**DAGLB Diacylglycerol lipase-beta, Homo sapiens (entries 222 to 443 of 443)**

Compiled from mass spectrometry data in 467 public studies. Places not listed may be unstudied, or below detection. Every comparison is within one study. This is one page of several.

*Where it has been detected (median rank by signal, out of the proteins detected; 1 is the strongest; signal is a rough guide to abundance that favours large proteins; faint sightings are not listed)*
MCF10A cells [#4100 of 7300 (4 studies, 3600 to 6200)]
prostate cancer cells [#4400 of 8400 (2 studies, 4300 to 4400)]
peripheral blood mononuclear cells [#3800 of 6300 (3 studies, 2600 to 3800)]
HEK293T cells [#4200 of 7400 (11 studies, middle half 3400 to 4700)]
foreskin fibroblasts [#4500 of 8800 (1 study)]
HaCaT cells (Homo sapiens with Human alphaherpesvirus 1) [#3900 of 6600 (1 study)]
SK-N-BE(2) cells [#4200 of 7600 (1 study)]
GP2d cells [#4000 of 6700 (1 study)]
OE33 cells [#3600 of 5500 (1 study)]
DKFZ-BT66 cells [#3700 of 5700 (1 study)]
cancer cell lines [#4100 of 6900 (2 studies, 4000 to 4100)]
HEK293 Flp-In cells [#4500 of 8400 (1 study)]
HT-29 cells [#4500 of 8300 (4 studies, 4300 to 5400)]
AGS cells [#3600 of 5300 (3 studies, 3300 to 4300)]
SU.86.86 cells [#4400 of 7900 (1 study)]
SW620 cells [#4100 of 6800 (3 studies, 3800 to 4500)]
cancer-associated fibroblasts [#4000 of 6700 (2 studies, 3800 to 4300)]
OVCAR-8 cells [#3900 of 6000 (1 study)]
LS174T cells [#3900 of 6000 (1 study)]
RKO cells [#4100 of 6700 (2 studies, 3200 to 4900)]
mesenchymal stem cells [#4100 of 6800 (1 study)]
giant cell tumor of bone cells [#4200 of 7000 (1 study)]
iPSC-derived astrocytes (Homo sapiens with JC polyomavirus) [#4400 of 7600 (1 study)]
KG-1a cells [#3900 of 6000 (1 study)]
A549-ACE2 cells (Homo sapiens with Severe acute respiratory syndrome-related coronavirus) [#3800 of 5700 (1 study)]
EOL-1 cells [#3900 of 5900 (1 study)]
LGG275 astrocytoma cells [#3700 of 5300 (1 study)]
iPSC-derived cardiomyocytes [#5300 of 11000 (1 study)]
iPSC-derived endothelial cells [#4200 of 6700 (1 study)]
A549-ACE2 cells (Homo sapiens with Severe acute respiratory syndrome coronavirus 2) [#3800 of 5700 (1 study)]
neural stem cells [#4700 of 8400 (2 studies, 4400 to 5000)]
GSC456 glioblastoma stem cells [#4300 of 7000 (1 study)]
SNU-C5 cells (Homo sapiens with Escherichia coli) [#4900 of 9100 (1 study)]
ARPE-19 cells [#4200 of 6600 (2 studies, 3300 to 5000)]
A2780 cells [#4500 of 7600 (2 studies, 3600 to 5400)]
osteoblasts [#4300 of 7100 (1 study)]
renal proximal tubular epithelial cells [#4100 of 6400 (1 study)]
K029A cells [#4200 of 6600 (1 study)]
NB4 cells [#4000 of 6000 (1 study)]
SH-SY5Y cells [#4900 of 8900 (6 studies, 3900 to 6100)]
HCT116 cells [#4500 of 7600 (8 studies, middle half 3900 to 5500)]
blastocyst [#4000 of 5800 (1 study)]
EBC-1 cells [#4400 of 7100 (1 study)]
white matter [#4400 of 6900 (1 study)]
N/TERT-1 keratinocytes [#4400 of 6900 (1 study)]
skin tumor [#4200 of 6500 (1 study)]
BE(2)-C cells [#4600 of 7400 (1 study)]
colon goblet cells [#4400 of 6800 (1 study)]
SNU-C5 cells [#4700 of 8000 (1 study)]
Flp-In 293 cells [#4700 of 7700 (1 study)]
VL-17A cells [#4200 of 6100 (1 study)]
SEM cells [#4900 of 8100 (1 study)]
QBI-293 cells [#4500 of 7000 (1 study)]
PSN1 cells [#5100 of 8900 (1 study)]
jejunal enteroids [#4500 of 6700 (1 study)]
KBM-7 cells [#4700 of 7500 (1 study)]
patient-derived tumoroids [#4400 of 6600 (1 study)]
A375 cells [#4900 of 8000 (4 studies, 3900 to 5900)]
intestinal organoid monolayers (Homo sapiens with microbial community) [#4400 of 6300 (1 study)]
Ishikawa cells [#4500 of 6800 (1 study)]
HT-1080 cells [#5000 of 8200 (3 studies, 2200 to 5500)]
bone marrow mesenchymal stem cells [#4600 of 7100 (1 study)]
HepG2 cells [#5000 of 8200 (8 studies, middle half 4300 to 5400)]
SK-MEL-28 cells [#5800 of 11000 (1 study)]
trophectoderm-like cells [#5200 of 8600 (1 study)]
AsPC-1 cells [#4600 of 6700 (1 study)]
renal proximal tubular epithelial cells (Homo sapiens with BK polyomavirus) [#4500 of 6400 (1 study)]
transplanted colon organoids [#4600 of 6700 (1 study)]
KM12SM cells [#4600 of 6700 (1 study)]
NCI-H660 cells [#5400 of 9500 (1 study)]
pancreatic neuroendocrine neoplasm [#4700 of 7000 (1 study)]
HMC3 cells [#5100 of 8100 (2 studies)]
placenta barrier model [#4800 of 7000 (1 study)]
ovarian tumor [#5100 of 8100 (2 studies, 4900 to 5300)]
NCI-H929 cells [#5300 of 8500 (1 study)]
prostate cancer organoids [#4800 of 7100 (1 study)]
medulloblastoma [#5200 of 8200 (1 study)]
colon organoids [#5000 of 7500 (1 study)]
HFFF2 cells (Homo sapiens with Human betaherpesvirus 5) [#4700 of 6800 (1 study)]
medulloblastoma tumor [#5300 of 8300 (1 study)]
HMy2.C1R cells [#5100 of 7700 (1 study)]
MD55A3 cells [#5200 of 7700 (1 study)]
mammary xenograft tumor (Homo sapiens with Mus musculus) [#5400 of 8300 (1 study)]
prefrontal cortex [#5500 of 8500 (1 study)]
Merkel cell carcinoma xenograft tumor (Homo sapiens with Mus musculus) [#6200 of 11000 (1 study)]
Jurkat cells [#5200 of 7500 (5 studies, 3100 to 5400)]
lymphoma cell lines [#5700 of 9100 (1 study)]
OPM-2 cells [#5600 of 8100 (1 study)]
blood outgrowth endothelial cells [#5700 of 8300 (1 study)]
T-REx-293 cells [#6100 of 8900 (1 study)]
lentoid bodies [#6100 of 8700 (1 study)]

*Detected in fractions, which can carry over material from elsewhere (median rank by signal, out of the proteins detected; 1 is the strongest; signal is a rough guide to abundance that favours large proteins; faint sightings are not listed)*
A549 cells, late endosomes (Homo sapiens with Influenza A virus) [#570 of 7200 (1 study)]
PNT2 cells, membranes [#460 of 3000 (1 study)]
A549 cells, early endosomes (Homo sapiens with Influenza A virus) [#740 of 7400 (1 study)]
SHEP21N cells, membranes [#670 of 3200 (1 study)]
metastatic melanoma tissue, extracellular vesicles [#1100 of 6000 (1 study)]
SUP-B15 cells, cell surface [#680 of 2300 (1 study)]
SK-BR-3 cells, membranes [#700 of 2500 (1 study)]
NLF cells, plasma membrane [#1100 of 4300 (1 study)]
U2OS cells, mitochondrial membranes [#980 of 3600 (1 study)]
IMR-5 cells, plasma membrane [#1100 of 4500 (1 study)]
HEK293T cells, REEP5-positive ER membrane vesicles [#1100 of 3700 (1 study)]
SK-N-AS cells, plasma membrane [#1200 of 4400 (1 study)]
NB-EBC1 cells, plasma membrane [#1400 of 5000 (1 study)]
rhabdomyosarcoma cells, membranes [#1300 of 4500 (1 study)]
engineered vascular tissue, ECM-enriched extract (guanidine) [#1800 of 7800 (1 study)]
engineered vascular tissue, soluble extract [#2000 of 8100 (1 study)]

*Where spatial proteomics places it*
Golgi apparatus, including endosome and lysosome (UniProt gives cell membrane) [HCC827 cells, MCF7 cells, NCI-H322 cells, U251 cells]

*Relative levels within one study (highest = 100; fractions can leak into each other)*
hCMEC/D3 cells plasma membrane 100, hCMEC/D3 cells crude membranes 65, HBMEC/ciB cells crude membranes 23, HBMEC/ciB cells plasma membrane 19
BT-549 cells 100, MCF7 cells 61, HCC1187 cells 60, SK-BR-3 cells 57, down to HCC1569 cells 36
MDA-MB-157 cells 100, T47D cells 78, MCF7 cells 74, HCC1419 cells 63, down to HCC38 cells 46
BT-549 cells 100, MDA-MB-231 cells 65, SUM185PE cells 57, MDA-MB-468 cells 54, down to HCC1599 cells 38
SUP-B15 cells cell surface 100, RS4;11 cells cell surface 46, TOM-1 cells cell surface 45, KOPN-8 cells cell surface 43, down to EBV B lymphoblastoid cells cell surface 4
Kasumi-1 cells 100, ME-1 cells 89, HL-60 cells 71, ML-2 cells 53, down to HEL92.1.7 cells 6
SK-MEL-3 cells 100, RPMI-7951 cells 56, G-361 cells 42, A375 cells 37, down to SH-4 cells 19
COG-LL-355h cells 100, SUP-B15 cells 89, MHH-CALL-4 cells 71, TMD5 cells 66, down to CCRF-HSB-2 cells 15
CAL-33 cells 100, SK-N-AS cells 67, HEK293T cells 28, Jurkat cells 20
U2OS cells 100, RPE1 cells 41, HEK293T cells 39, HCT116 cells 38
HLF cells 100, HLE cells 86, PH5CH hepatocytes 45, Hep3B cells 38, down to Huh7 cells 11
MCF7 cells 100, SK-MEL-147 cells 70, BLM cells 64, A431 cells 61, down to K562 cells 25
Panc 10.05 cells 100, MIA PaCa-2 cells 35, SW1990 cells 18, PANC-1 cells 15, down to HPAC cells 9
U2OS cells 100, GAMG cells 90, MCF7 cells 59, A549 cells 37, down to K562 cells 8
HLF cells 100, HLE cells 86, PH5CM-LTb1 cells 69, PH5CH-LTm cells 69, down to Huh7 cells 11
NOMO-1 cells 100, MOLM-16 cells 40, K562 cells 29
fractions of HEK293T cells: REEP5-positive ER membrane vesicles 100, microsomes 45, whole 19
fractions of HEK293T cells: microsomes 100, SEC61b-positive ER membrane vesicles 56, whole 24

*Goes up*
TGS1 knockdown vs control shRNA — human acute myeloid leukaemia cells — 1.5× (n=3)
triple-negative breast tumor vs matched adjacent non-tumor tissue — surgically resected breast tissue from patients with triple-negative breast cancer — 1.5× (n=9)
cortical organoids (IDMA medium) vs undifferentiated iPSCs — 10-week cortical organoids differentiated from human induced pluripotent stem cells vs human induced pluripotent stem cells (UCLiOO017-A-1 line) — quantified only in IDMA organoid (n=3)
cortical organoids (BrainPhys medium) vs undifferentiated iPSCs — 10-week cortical organoids differentiated from human induced pluripotent stem cells vs human induced pluripotent stem cells (UCLiOO017-A-1 line) — quantified only in BrainPhys organoid (n=3)
Torin plus ATR inhibitor vs Torin alone — cultured human cells (FamB set) — 1.3× (n=4)
auxin-induced UPF1 depletion (24 h) vs DMSO — human HCT116 cells with auxin-inducible degron-tagged UPF1 — 1.6× (n=4)
LYSET knockout vs wild type — lysosomes purified from human HEK293T cells — 1.8× (n=3)
Torin2 (24 h) vs DMSO — human HMC3 microglial cells — 1.6× (n=3)
NCGC-6782 (1 µM, 24 h) vs DMSO — human HT-1080 cells — 1.5× (n=4)
day 40 neurons vs undifferentiated iPSCs — human iPSC-derived NGN2-induced glial-free excitatory neurons (igNeurons) differentiated from iPSCs — 1.7× (n=3)
ATG12 knockout vs wild type — human H9 embryonic stem cell-derived induced neurons at day 20 of differentiation — 1.6× (n=4)
day 14 of neuronal induction vs undifferentiated iPSCs — human iPSC-derived cells carrying doxycycline-inducible NGN2, cultured feeder-free — 1.5× (n=3)
JC polyomavirus infection (day 21) vs mock infection — small extracellular vesicles from the supernatant of human iPSC-derived astrocytes — 1.9× (n=4)
day 7 of neuronal differentiation vs undifferentiated iPSCs — human KOLF2.1J iPSCs differentiated into neurons in culture — 1.8× (n=5)
day 10 of neuronal differentiation vs undifferentiated iPSCs — human KOLF2.1J iPSCs differentiated into neurons in culture — 1.9× (n=5)
day 14 of neuronal differentiation vs undifferentiated iPSCs — human KOLF2.1J iPSCs differentiated into neurons in culture — 1.9× (n=5)
day 21 of neuronal differentiation vs undifferentiated iPSCs — human KOLF2.1J iPSCs differentiated into neurons in culture — 1.7× (n=5)
day 28 of neuronal differentiation vs undifferentiated iPSCs — human KOLF2.1J iPSCs differentiated into neurons in culture — 1.6× (n=5)
hepatocellular carcinoma tumor vs adjacent non-tumor tissue — liver tissue from patients with hepatocellular carcinoma — 2.3× (n=124)
MALAT1 knockdown vs negative control — human LM3 hepatocellular carcinoma cells — quantified only in MALAT1 knockdown (n=3)
compound T (48 h) vs DMSO — human LNCaP cells — 1.6× (n=3)
NEDD4 siRNA knockdown vs control siRNA — human MDA-MB-231 breast cancer cells — 1.4× (n=3)
PMA vs untreated — human MO3.13 oligodendroglial cell line — 1.7× (n=3)
500 nM brequinar (7 days) vs DMSO — human PaTu-8902 pancreatic cancer cells — 1.3× (n=3)
5 uM brequinar (7 days) vs DMSO — human PaTu-8902 pancreatic cancer cells — 1.6× (n=3)
palbociclib alone (enlarged) vs palbociclib plus Torin1 for 6 days — human RPE1 cells arrested in G1 with palbociclib — 1.7× (n=3)
10 µM TBBPA vs DMSO (8 days) — in vitro differentiated human SGBS adipocytes — 1.8× (n=4)
heterozygous USP7 knockout vs wild type, undifferentiated — human SH-SY5Y neuroblastoma cells — 2.4× (n=3)
retinoic acid in 10% FBS for 6 days vs undifferentiated — human SH-SY5Y neuroblastoma cells — 1.8× (n=3)
retinoic acid then retinoic acid plus TPA in 10% FBS for 6 days vs undifferentiated — human SH-SY5Y neuroblastoma cells — 2.2× (n=3)
2 days after wounding vs 1 day after wounding — full-thickness skin biopsies from leg wounds of healthy older adults — 2.4× (n=14)
7 days after wounding vs 1 day after wounding — full-thickness skin biopsies from leg wounds of healthy older adults — 1.9× (n=14)
VZV infection (48 h) vs uninfected — human SK-N-BE2 neuroblastoma cells — 1.7× (n=12)
periprosthetic joint infection vs non-infectious arthroplasty failure — sonicate fluid from arthroplasty components removed at revision surgery from people — 1.7× (n=24)
MVA infection (12 h) vs mock-infected (12 h) — PMA-differentiated human THP-1 macrophages — 1.3× (n=2)
chloroquine vs untreated — small extracellular vesicles from human triple-negative breast cancer cells — 1.3× (n=3)
reconditioning with whole blood vs decellularized — tissue-engineered human veins — 1.7× (n=15)
aging vs control — human WI-38 fibroblast cells — 1.9×

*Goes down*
22Rv1 prostate cancer cells vs benign RWPE-1 cells, both in MEM — human 22Rv1 prostate cancer cells vs human RWPE-1 benign prostate epithelial cells — 2.4× (n=3)
EBV infection (2 days) vs uninfected — primary B cells isolated from human peripheral blood and cultured — 1.8× (n=3)
EBV infection (4 days) vs uninfected — primary B cells isolated from human peripheral blood and cultured — 3.7× (n=3)
EBV infection (7 days) vs uninfected — primary B cells isolated from human peripheral blood and cultured — 6.1× (n=3)
EBV infection (14 days) vs uninfected — primary B cells isolated from human peripheral blood and cultured — 4.1× (n=3)
EBV infection (28 days) vs uninfected — primary B cells isolated from human peripheral blood and cultured — 4.5× (n=3)
conversion into adipocyte-like cells vs non-converted fibroblasts — normal human dermal fibroblasts cultured in vitro — 6.8× (n=6)
embryoid bodies vs iPSCs — embryoid bodies differentiated from human hi12 iPSCs vs human hi12 induced pluripotent stem cells — 1.3× (n=3)
embryoid body differentiation vs undifferentiated stem cells — embryoid bodies differentiated from human H9 embryonic stem cells vs human H9 embryonic stem cells — 1.4× (n=3)
CB039 (24 h) vs DMSO — human HCT-116 colon cancer cells — 1.9× (n=4)
indisulam (24 h) vs DMSO — human HCT116 cells — 2.3× (n=6)
14 days on 2D polystyrene vs day 0 — CD34-positive hematopoietic stem cells from mobilized peripheral blood of healthy donors, expanded in vitro — 1.6× (n=4)
day 4 vs day 0 of neuronal differentiation — H9 human embryonic stem cells differentiating into induced neurons by NGN2 induction — 1.3× (n=2)
day 6 vs day 0 of neuronal differentiation — H9 human embryonic stem cells differentiating into induced neurons by NGN2 induction — 1.4× (n=2)
day 8 vs day 0 of neuronal differentiation — H9 human embryonic stem cells differentiating into induced neurons by NGN2 induction — 1.3× (n=2)
day 10 vs day 0 of neuronal differentiation — H9 human embryonic stem cells differentiating into induced neurons by NGN2 induction — 1.3× (n=2)
day 12 vs day 0 of neuronal differentiation — H9 human embryonic stem cells differentiating into induced neurons by NGN2 induction — 1.3× (n=2)
day 7 of differentiation vs day 0 iPSCs — human Ff-I01 iPSCs differentiated into hepatocyte-like cells in 2D culture — 1.4× (n=3)
day 9 of differentiation vs day 0 iPSCs — human Ff-I01 iPSCs differentiated into hepatocyte-like cells in 2D culture — 1.3× (n=3)
day 11 of differentiation vs day 0 iPSCs — human Ff-I01 iPSCs differentiated into hepatocyte-like cells in 2D culture — 1.4× (n=3)
CTL019 CAR-T cells (3 days) vs no CAR-T cells, non-targeting control — human JeKo-1 mantle cell lymphoma cells with CRISPR activation — 2.1× (n=3)
erdafitinib-resistant vs parental — human JMSU1 bladder cancer cells — 1.5× (n=3)
LNCaP prostate cancer cells vs benign RWPE-1 cells, both in MEM — human LNCaP prostate cancer cells vs human RWPE-1 benign prostate epithelial cells — 1.7× (n=3)
tamoxifen-resistant (TAMR) vs parental, both serum-starved and unstimulated — human MCF7 breast cancer cells — 1.7× (n=3)
tamoxifen-resistant (TAMR) cells with 4-hydroxytamoxifen vs parental cells in normal medium — human MCF7 breast cancer cells — 1.6× (n=3)
100 nM crenolanib vs DMSO control — extracellular vesicles secreted by human MOLM-14 acute myeloid leukemia cells — 1.3× (n=3)
10 nM crenolanib plus 50 nM HPI-1 vs DMSO control — extracellular vesicles secreted by human MOLM-14 acute myeloid leukemia cells — 1.4× (n=3)
day 3 vs day 0 of neuronal induction, 2D culture — human ReNcell neural stem cells differentiated into neurons — 1.3× (n=2)
500 nM decitabine vs untreated — human SKOV3-IP1 ovarian cancer cells — quantified only in control (n=3)

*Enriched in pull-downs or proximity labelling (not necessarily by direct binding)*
FLAG-SPSB1 pull-down vs empty vector pull-down — anti-FLAG pull-downs from human 293FT cells — quantified only in SPSB1 bait (n=4)
wild-type envelope pull-down vs control pull-down — anti-FLAG pull-downs from human HaCaT keratinocytes expressing FLAG-tagged dengue virus envelope protein — quantified only in HaCaT WT E (n=3)
E273T envelope pull-down vs control pull-down — anti-FLAG pull-downs from human HaCaT keratinocytes expressing FLAG-tagged dengue virus envelope protein — quantified only in HaCaT E273T (n=3)
FLAG-ACAD11 pull-down vs empty vector control pull-down — anti-FLAG pull-downs from human HEK293 cells — 6.7× (n=5)
Strep-tagged ubiquitin pull-down vs empty beads — Strep-Tactin pull-downs from human HEK293T whole cell extract — quantified only in Ub wild type (n=3)
ZDHHC20(Y181G) vs wild-type ZDHHC20, both labelled with 18-Bz probe — probe-labelled, click-enriched proteins from human HEK293T cells overexpressing ZDHHC20 — quantified only in Y181G mutant (n=4)
alk-16 labelling vs DMSO, both hydroxylamine eluted — click chemistry streptavidin pull-downs (hydroxylamine eluted) from human HEK293T cells — quantified only in alk-16 (n=3)
late endosome/lysosome APEX2 (LAMTOR1) vs cytosolic APEX2 (NES) — streptavidin pull-downs of APEX2-biotinylated proteins from human HEK293T cells — 2× (n=3)
wild-type ZFP36L1-APEX2 pull-down vs GFP-APEX2 control — streptavidin pull-downs of APEX2-labelled proteins from human HEK293T cells expressing APEX2 fusion constructs — 5.6× (n=3)
PLD3-FLAG pull-down vs untagged PLD3 control — anti-FLAG pull-downs from human HEK293T cells co-expressing PLD3 and FICD — quantified only in PLD3-FLAG bait (n=3)
Flag-UBL3 pull-down vs Flag empty vector — anti-FLAG pull-downs from human MDA-MB-231 cells — 12× (n=3)
APEX2-ULK1-K46I vs APEX2 alone, both tethered to mitochondria — APEX2 proximity-labelling streptavidin pull-downs from human U2OS Flp-In T-REx cells expressing mitochondria-anchored FRB-FIS1 — 3.6× (n=3)

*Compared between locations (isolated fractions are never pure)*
late vs early endosomes, infected without amphotericin B — Homo sapiens A549 cells — 1.5× higher (n=3)
membrane/organelle fraction vs cytosol, resting cells — Homo sapiens CD4+ T cells — 1.5× higher (n=3)
HBMEC/ciB vs hCMEC/D3 plasma membrane — Homo sapiens plasma membrane — 5× lower (n=3)
microsomes vs cell lysate — human HEK293T cells expressing cleavable epitope-tagged REEP5 — 2.3× higher (n=3)
microsomes vs cell lysate — human HEK293T cells expressing cleavable epitope-tagged SEC61b — 3.9× higher (n=3)
HepG2 cells vs PH5CH hepatocytes — Homo sapiens — 2.2× lower (n=3)
HLE cells vs PH5CH hepatocytes — Homo sapiens — 1.9× higher (n=3)
HUVECs vs iPSCs — Homo sapiens — 1.8× lower (n=3)
hiPS cells vs HEK293 cells, both carrying inducible KRAB-dCas9 — Homo sapiens — 6.4× higher (n=3)
RS4;11 B-ALL cells vs EBV B lymphoblastoid cells — Homo sapiens cell surface — 8.7× higher (n=3)

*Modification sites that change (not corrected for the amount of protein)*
K509 acetylation (Q8NCG7): HDAC3 knockout with catalytically inactive HDAC3 vs wild type — human HAP1 cells — 1.3× lower (n=3)
S574 phosphorylation (Q8NCG7): CRP-XL (10 µg/ml, 5 min) vs resting — washed blood platelets from healthy adult volunteers — 2.4× higher (n=5)
S574 phosphorylation (Q8NCG7): USP7 inhibitor (4 h) vs untreated — human retinal pigment epithelial cells — 1.4× lower (n=2)
S579 phosphorylation (Q8NCG7): DYRK1A(WT)-SFB overexpression vs parental — human RPE-1 retinal pigment epithelial cells — 1.4× higher (n=4)
S579 phosphorylation (Q8NCG7): kinase-dead DYRK1A(K188R)-SFB vs wild-type DYRK1A-SFB overexpression — human RPE-1 retinal pigment epithelial cells — 1.3× lower (n=4)
S584 phosphorylation (Q8NCG7): 10% serum (10 min) vs untreated — human DLD-1 cells — 2.1× higher (n=4)
S584 phosphorylation (Q8NCG7): DYRK1B-SFB overexpression (doxycycline, 36 h) vs DYRK1B control line — human RPE1 epithelial cells — 1.6× lower (n=2)